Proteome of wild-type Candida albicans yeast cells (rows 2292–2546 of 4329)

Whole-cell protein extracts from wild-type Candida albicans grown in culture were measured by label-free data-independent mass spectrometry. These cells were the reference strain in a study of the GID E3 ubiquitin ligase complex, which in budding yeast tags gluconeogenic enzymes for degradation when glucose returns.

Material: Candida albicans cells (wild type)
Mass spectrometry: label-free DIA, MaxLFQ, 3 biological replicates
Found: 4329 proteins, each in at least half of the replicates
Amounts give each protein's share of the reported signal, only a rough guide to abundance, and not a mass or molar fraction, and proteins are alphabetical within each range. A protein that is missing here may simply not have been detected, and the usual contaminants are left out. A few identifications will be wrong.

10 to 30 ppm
ABD1 – mRNA cap guanine-N(7) methyltransferase [Q5ADX5]
ACP1 – Acyl carrier protein [A0A1D8PDT0]
AEP1 – ATPase expression protein 1 [A0A1D8PPI1]
AGE1 – ADP-ribosylation factor GTPase-activating protein [A0A1D8PD25]
AGE2 – Age2p [A0A1D8PIG1]
AKR1 – Palmitoyltransferase AKR1 [Q5AL27]
ALG13 – UDP-N-acetylglucosamine transferase subunit ALG13 [Q5ABE5]
ANT1 – Mitochondrial thiamine pyrophosphate carrier 1 [Q5AAQ7]
APM4 – Apm4p [Q5A2L1]
ARF3 – Arf3p [A0A1D8PJ64]
ARL3 – Arf family GTPase [A0A1D8PF23]
ARP5 – Actin-related protein 5 [Q5A6Q0]
ASG1 – Activator of stress genes protein 1 [Q59LV8]
ASH2 – Ash2p [Q5AK56]
AUR1 – Inositol phosphorylceramide synthase [O13332]
AYR1 – Acylglycerone-phosphate reductase [A0A1D8PJ12]
BUD16 – pyridoxal kinase [Q59MC6]
BUD21 – Bud21p [Q5A7N6]
BUD22 – Bud22p [A0A1D8PRR2]
CAALFM_C100100CA – Cardiolipin synthase [Q5AB72]
CAALFM_C100320WA – Vacuolar protein sorting-associated protein 29 [Q5AB94]
CAALFM_C100510WA – 3-methyl-2-oxobutanoate hydroxymethyltransferase [Q5ABB3]
CAALFM_C101160CA – Exosome non-catalytic core subunit [A0A1D8PCE7]
CAALFM_C101890CA – UBX domain-containing protein [A0A1D8PCP0]
CAALFM_C102220CA – NAD(P)H-hydrate epimerase [Q59VX9]
CAALFM_C103150CA – DUF4112 domain-containing protein [A0A1D8PCZ2]
CAALFM_C104030WA – Aspartate--tRNA ligase [A0A1D8PD81]
CAALFM_C104110WA – Lysophosphatidic acid acyltransferase [A0A1D8PD80]
CAALFM_C104430CA – Sepiapterin reductase family protein [A0A1D8PDA0]
CAALFM_C105360CA – polynucleotide adenylyltransferase [Q5A2B2]
CAALFM_C106500WA – ER membrane protein complex subunit 7 beta-sandwich domain-containing protein [Q5AAP7]
CAALFM_C106530CA – ubiquitinyl hydrolase 1 [A0A1D8PDT6]
CAALFM_C106820WA – C2H2-type domain-containing protein [Q5AAT3]
CAALFM_C107960WA – Exosome complex protein [A0A1D8PE95]
CAALFM_C108610CA – HIG1 domain-containing protein [Q59QA9]
CAALFM_C108630WA – Mtf2-like C-terminal domain-containing protein [A0A1D8PEF5]
CAALFM_C109430WA – DUF221-domain-containing protein [A0A1D8PEK8]
CAALFM_C109980CA – Acylglycerol lipase [A0A1D8PEQ8]
CAALFM_C110500WA – DOPA-dioxygenase [A0A1D8PEW7]
CAALFM_C110630CA – Cohesin loading factor [A0A1D8PF12]
CAALFM_C110840CA – FAD dependent oxidoreductase domain-containing protein [A0A1D8PEZ9]
CAALFM_C111200WA – Uncharacterized protein [A0A1D8PF42]
CAALFM_C111670WA – Uncharacterized protein [A0A1D8PF63]
CAALFM_C111740WA – Uncharacterized protein [Q59TV1]
CAALFM_C112540WA – Uncharacterized protein [A0A1D8PFG1]
CAALFM_C200810CA – Iron-sulfur protein IND1 [Q5AD24]
CAALFM_C200880WA – D-xylose 1-dehydrogenase (NADP(+), D-xylono-1,5-lactone-forming) [Q5AD31]
CAALFM_C205580WA – Uncharacterized protein [Q59T47]
CAALFM_C205980CA – Uncharacterized protein [A0A1D8PHJ4]
CAALFM_C206080CA – Nudix hydrolase domain-containing protein [A0A1D8PHM2]
CAALFM_C207000WA – Uncharacterized protein [A0A1D8PHS4]
CAALFM_C207200WA – DNA-directed RNA polymerase subunit [Q59Z24]
CAALFM_C207370WA – Transcription activator GCR1-like domain-containing protein [Q59U54]
CAALFM_C207610CA – Ribosome quality control complex subunit 1 [A0A1D8PHX5]
CAALFM_C208180CA – Ribosome biosynthesis protein [A0A1D8PI86]
CAALFM_C208530CA – Asparagine synthase [A0A1D8PIA3]
CAALFM_C209070CA – Phospholipid/glycerol acyltransferase domain-containing protein [A0A1D8PIC6]
CAALFM_C209160WA – Exosome non-catalytic core subunit [Q59X53]
CAALFM_C209180WA – Ribonuclease H2 subunit B [A0A1D8PIB8]
CAALFM_C210120WA – Phosducin domain-containing protein [A0A1D8PIN9]
CAALFM_C300270CA – Oxidant-induced cell-cycle arrest protein 5 [Q5A7M4]
CAALFM_C300830CA – DNA ligase [A0A1D8PJ08]
CAALFM_C300950CA – peptidylprolyl isomerase [A0A1D8PJ59]
CAALFM_C301310WA – ATPase [Q5AJ72]
CAALFM_C302690CA – dolichol kinase [A0A1D8PJH3]
CAALFM_C303270WA – OPA3-like protein [Q5AEE2]
CAALFM_C303430CA – ESCRT-I subunit protein [Q5AEC8]
CAALFM_C303680WA – sphinganine-1-phosphate aldolase [A0A1D8PJQ9]
CAALFM_C304700WA – FG-nucleoporin [Q5ANH3]
CAALFM_C304780CA – Endoplasmic reticulum-Golgi intermediate compartment protein [Q5ANG2]
CAALFM_C304920CA – Uncharacterized protein [Q5ANE2]
CAALFM_C306740WA – ATPase expression protein 2, mitochondrial [Q5ADL2]
CAALFM_C307110WA – Uncharacterized protein [Q5ADQ2]
CAALFM_C307170CA – Rab proteins geranylgeranyltransferase [Q5ADQ8]
CAALFM_C307380WA – RING-type domain-containing protein [A0A1D8PKR8]
CAALFM_C307630CA – Uncharacterized protein [Q5ADW5]
CAALFM_C307740WA – TATA element modulatory factor 1 TATA binding domain-containing protein [Q5ADY0]
CAALFM_C400590CA – ENTH domain-containing protein [A0A1D8PL36]
CAALFM_C400840WA – Protein FYV8 [A0A1D8PL49]
CAALFM_C401430CA – Uncharacterized protein [Q5AMK4]
CAALFM_C401830CA – Peptidase M20 dimerisation domain-containing protein [A0A1D8PLD9]
CAALFM_C402110WA – Uncharacterized protein [Q5AMR6]
CAALFM_C403080WA – Uncharacterized protein [A0A1D8PLR3]
CAALFM_C403170WA – Smc5-Smc6 complex subunit [A0A1D8PLR6]
CAALFM_C403560WA – Clathrin/coatomer adaptor adaptin-like N-terminal domain-containing protein [A0A1D8PLU9]
CAALFM_C403600CA – RING-type domain-containing protein [Q5A2I3]
CAALFM_C403700WA – Major facilitator superfamily (MFS) profile domain-containing protein [A0A1D8PLV7]
CAALFM_C405850CA – LYC1 C-terminal domain-containing protein [A0A1D8PMF7]
CAALFM_C503840WA – Thiamine pyrophosphokinase [A0A1D8PNT8]
CAALFM_C504350CA – Serine hydrolase [A0A1D8PNX1]
CAALFM_C504770WA – Thioesterase domain-containing protein [Q5AK57]
CAALFM_C505440CA – PH domain-containing protein [Q5AJX7]
CAALFM_C601590WA – PWWP domain-containing protein [Q5A4L3]
CAALFM_C601920CA – CID domain-containing protein [A0A1D8PPQ9]
CAALFM_C601960WA – Uncharacterized protein [Q59W37]
CAALFM_C602290CA – S-adenosyl-L-methionine-dependent tRNA 4-demethylwyosine synthase [A0A1D8PPU8]
CAALFM_C602530CA – Uncharacterized protein [Q5AC28]
CAALFM_C602940CA – Uncharacterized protein [A0A1D8PQ12]
CAALFM_C604530CA – Regulator of Ty1 transposition protein 10 [A0A1D8PQF7]
CAALFM_C700140CA – Uncharacterized protein [A0A1D8PQI0]
CAALFM_C700240WA – Transcriptional regulator [A0A1D8PQI8]
CAALFM_C700610CA – DUF155 domain-containing protein [A0A1D8PQM8]
CAALFM_C701270CA – DNA damage-binding protein CMR1 [Q59S45]
CAALFM_C703160WA – Uncharacterized protein [A0A1D8PR90]
CAALFM_CR00830WA – RNA polymerase II-associated protein 3 [Q5A857]
CAALFM_CR01300WA – Uncharacterized protein [A0A1D8PRX9]
CAALFM_CR02380CA – ER membrane protein complex subunit 5 [A0A1D8PS74]
CAALFM_CR02690WA – CAP-Gly domain-containing protein [A0A1D8PSA3]
CAALFM_CR03710CA – Domain of unknown function at the cortex 1 domain-containing protein [A0A1D8PSK8]
CAALFM_CR04110WA – H/ACA ribonucleoprotein complex non-core subunit NAF1 [A0A1D8PSP5]
CAALFM_CR04230WA – Ribosylnicotinamide kinase [A0A1D8PSP6]
CAALFM_CR04500CA – Fe2OG dioxygenase domain-containing protein [A0A1D8PSR6]
CAALFM_CR05130CA – J domain-containing protein [A0A1D8PSY2]
CAALFM_CR05160CA – Decapping nuclease [Q59QN5]
CAALFM_CR05450CA – Mitochondrial fission process protein 1 [A0A1D8PT01]
CAALFM_CR05980WA – Ubiquitin carboxyl-terminal hydrolase 2 [A0A1D8PT66]
CAALFM_CR06620WA – DUF1776-domain-containing protein [A0A1D8PT92]
CAALFM_CR07670WA – Scaffold protein Nfu/NifU N-terminal domain-containing protein [Q59N44]
CAALFM_CR07780WA – Alcohol dehydrogenase-like N-terminal domain-containing protein [A0A1D8PTL3]
CAALFM_CR09100CA – Pyridoxine 4-dehydrogenase [A0A1D8PTW9]
CAALFM_CR10190CA – Dynactin subunit 4 [A0A1D8PU66]
CCM1 – Mitochondrial 15S rRNA processing factor CCM1 [Q5A8W9]
CDC24 – Rho family guanine nucleotide exchange factor [A0A1D8PNB5]
CDC55 – Protein phosphatase PP2A regulatory subunit B [Q5ALV8]
CET1 – mRNA-capping enzyme subunit beta [O93803]
CHT3 – Chitinase 3 [P40954]
CLP1 – mRNA cleavage and polyadenylation factor CLP1 [Q59ST8]
COQ7 – 5-demethoxyubiquinone hydroxylase, mitochondrial [A0A1D8PN46]
CPA1 – Carbamoyl phosphate synthase arginine-specific small chain [Q5AML6]
CSM1 – Monopolin complex subunit Csm1/Pcs1 C-terminal domain-containing protein [A0A1D8PUA7]
CTF1 – Ctf1p [A0A1D8PGH7]
CWH8 – Cwh8p [Q59VX6]
CYC3 – Holocytochrome c-type synthase [A0A1D8PN32]
DDI1 – DNA damage-inducible protein 1 [A0A1D8PFX6]
DOA10 – RING-type E3 ubiquitin transferase [A0A1D8PR66]
DOM34 – Protein DOM34 homolog [A0A1D8PSD0]
DOT1 – Histone-lysine N-methyltransferase, H3 lysine-79 specific [Q5A309]
DOT6 – Dot6p [A0A1D8PS02]
DPB2 – DNA polymerase epsilon subunit B [A0A1D8PU38]
DSL1 – Dsl1p [A0A1D8PTD9]
DUS4 – tRNA-dihydrouridine synthase [Q5A4Y0]
ECM42 – Arginine biosynthesis bifunctional protein ArgJ, mitochondrial [Q5AH38]
EFM5 – Protein-lysine N-methyltransferase EFM5 [Q5A653]
EMC9 – Emc9p [A0A1D8PG01]
ERV1 – Sulfhydryl oxidase [A0A1D8PSD6]
EXO1 – Rad2 family nuclease [A0A1D8PMZ2]
EXO70 – Exocyst complex protein EXO70 [Q5AH25]
FAL1 – ATP-dependent RNA helicase FAL1 [Q5A9Z6]
FAT1 – Very long-chain fatty acid transport protein [Q59NN4]
FCY21 – Purine-cytosine permease [A0A1D8PIH2]
FDC1 – Ferulic acid decarboxylase 1 [A0A1D8PQ75]
FOL1 – Folic acid synthesis protein fol1 [A0A1D8PN03]
FTR1 – High-affinity iron permease [A0A1D8PFV0]
GAP1 – Amino-acid permease GAP1 [Q5AG77]
GCD1 – Translation initiation factor eIF2B subunit gamma [Q5A6S3]
GDT1 – GDT1 family protein [A0A1D8PH63]
GPX2 – Glutathione peroxidase [Q59WW8]
GTR1 – GTP-binding protein [A0A1D8PI64]
GYP5 – GTPase-activating protein GYP5 [A0A1D8PIQ7]
HAP2 – Transcriptional activator HAP2 [A0A1D8PE35]
HEM4 – Uroporphyrinogen-III synthase [A0A1D8PIS5]
HLJ1 – Type I HSP40 co-chaperone [A0A1D8PRI1]
HSM3 – DNA mismatch repair protein HSM3 [Q59PP0]
HYM1 – Hym1p [Q5AHK0]
INN1 – Inn1p [A0A1D8PSB2]
IST2 – Ist2p [A0A1D8PE41]
ISW2 – ISWI chromatin-remodeling complex ATPase ISW2 [Q5A310]
JEM1 – Jem1p [A0A1D8PIB5]
KEX1 – Pheromone-processing carboxypeptidase KEX1 [Q5AFP8]
KTR4 – Mannosyltransferase [Q59QH4]
LRO1 – Phospholipid:diacylglycerol acyltransferase [A0A1D8PCB0]
MDE1 – Methylthioribulose-1-phosphate dehydratase [Q5AG73]
MED5 – Mediator of RNA polymerase II transcription subunit 5 [A0A1D8PSV9]
MIM1 – Mim1p [A0A1D8PSS3]
MIT1 – inositol phosphorylceramide mannosyltransferase [A0A1D8PIF7]
MOB1 – Mob1p [Q5AC22]
MON2 – Mon2p [A0A1D8PFK4]
MSH2 – Mismatch repair ATPase [Q5A102]
MSH6 – DNA mismatch repair protein [A0A1D8PFM1]
MTM1 – Mitochondrial thiamine pyrophosphate carrier 1 [A0A1D8PDJ9]
NAA25 – N-terminal acetyltransferase B complex subunit MDM20 [Q5AB99]
NAD1 – NADH-ubiquinone oxidoreductase chain 1 [Q9B8D6]
NAT4 – N-alpha-acetyltransferase 40 [A0A1D8PLA7]
NDU1 – NADH dehydrogenase (Ubiquinone) complex I, assembly factor 6 [A0A1D8PJ15]
NHX1 – Sodium/hydrogen exchanger [Q59NG8]
NOP8 – Nop8p [A0A1D8PQD6]
NPR3 – Nitrogen permease regulator 3 [Q5A319]
NST1 – Stress response protein NST1 [Q5A2K0]
NUF2 – Probable kinetochore protein NUF2 [Q5A1Q5]
OCA1 – Putative tyrosine-protein phosphatase OCA1 [Q59XY9]
ORC6 – Origin recognition complex subunit 6 [Q5A945]
PAN2 – PAN2-PAN3 deadenylation complex catalytic subunit PAN2 [Q5APK0]
PDR16 – SEC14 homolog 3 [A0A1D8PD50]
PHHB – 4a-hydroxytetrahydrobiopterin dehydratase [Q5ACY8]
PHM5 – Endopolyphosphatase [A0A1D8PQR0]
PLB4.5 – Lysophospholipase [A0A1D8PGF0]
PPR7 – Mitochondrial 15S rRNA processing factor CCM1 [A0A1D8PIL7]
PPX1 – Exopolyphosphatase [Q59X24]
PRC3 – Carboxypeptidase [A0A1D8PDM9]
PSF2 – DNA replication complex GINS protein PSF2 [Q59MA3]
PUT1 – Proline dehydrogenase [A0A1D8PNH4]
QCE1 – Uncharacterized protein [A0A1D8PQV0]
QCR9 – Cytochrome b-c1 complex subunit 9, mitochondrial [A0A1D8PLP3]
RAX1 – Rax1p [Q5ANJ8]
RBE1 – Repressed by EFG1 protein 1 [Q59ZX3]
RGA2 – Rga2p [Q5AMQ3]
RHD1 – Beta-mannosyltransferase 2 [Q59MA6]
RIB1 – GTP cyclohydrolase II [Q5A1Y2]
RIM101 – pH-response transcription factor pacC/RIM101 [Q9UW14]
RIM8 – pH-response regulator protein palF/RIM8 [Q9UW13]
ROA1 – Roa1p [A0A1D8PCM6]
RPA12 – DNA-directed RNA polymerase subunit [A0A1D8PHV8]
RPD3 – Histone deacetylase [A0A1D8PSA6]
RPL40B – Large ribosomal subunit protein eL40 [A0A1D8PL68]
RPP1 – RNA-binding RNA processing protein [A0A1D8PD31]
RPS27A – 40S ribosomal protein S27 [A0A1D8PDP4]
RRD2 – Serine/threonine-protein phosphatase 2A activator 2 [Q59ST6]
SAC7 – Sac7p [A0A1D8PQG5]
SDH1 – Succinate dehydrogenase [ubiquinone] flavoprotein subunit, mitochondrial [Q5A2A1]
SEC1 – Sec1p [Q5AH58]
SEC10 – Exocyst subunit [A0A1D8PMS7]
SEC34 – Conserved oligomeric Golgi complex subunit 3 [Q59WC9]
SEC5 – Exocyst complex component SEC5 [A0A1D8PQC5]
SEN1 – DNA/RNA helicase [Q5ANG6]
SEN2 – tRNA-splicing endonuclease subunit Sen2 [Q5AF73]
SKN1 – Skn1p [A0A1D8PKE1]
SMB1 – Sm protein B [A0A1D8PTI0]
SMC2 – Structural maintenance of chromosomes protein [A0A1D8PI59]
SMM1 – Smm1p [A0A1D8PIL3]
SNT1 – Snt1p [A0A1D8PFD3]
SPT3 – Transcriptional regulator [A0A1D8PU74]
SSU72 – RNA polymerase II subunit A C-terminal domain phosphatase SSU72 [Q59UG2]
SSY5 – Ssy5p [Q5A341]
STE23 – Metalloendopeptidase [A0A1D8PQ06]
SUN41 – Secreted beta-glucosidase SUN41 [Q59NP5]
SWI4 – Transcription factor MBP1 [A0A1D8PCM9]
SYN8 – Syntaxin [A0A1D8PSE4]
TAF4 – Transcription initiation factor TFIID subunit 4 [Q59U67]
TAH18 – NADPH-dependent diflavin oxidoreductase 1 [Q5AD27]
TBP1 – TATA-box-binding protein [O43133]
TCC1 – Tcc1p [A0A1D8PKT0]
TDS4 – Transcription factor IIIB 70 kDa subunit [P43072]
TIM22 – Mitochondrial import inner membrane translocase subunit TIM22 [A0A1D8PI78]
TPK2 – cAMP-dependent protein kinase [A0A1D8PHU1]
TRS20 – TRAPP subunit [Q5A920]
TSR3 – 18S rRNA aminocarboxypropyltransferase [A0A1D8PGR1]
VPS17 – Vacuolar protein sorting-associated protein 17 [Q5A8Z0]
VPS23 – Ubiquitin-binding ESCRT-I subunit protein [Q59WF8]
VPS52 – Vps52p [A0A1D8PUA9]
VPS54 – Vacuolar protein sorting-associated protein 54 [A0A1D8PGA1]
WAR1 – Transcriptional regulator WAR1 [Q59VQ8]
YBH3 – Bax inhibitor 1 [A0A1D8PT90]
YCK22 – non-specific serine/threonine protein kinase [A0A1D8PI35]
YSH1 – Endoribonuclease YSH1 [Q59P50]
ZNC1 – Znc1p [A0A1D8PNA4]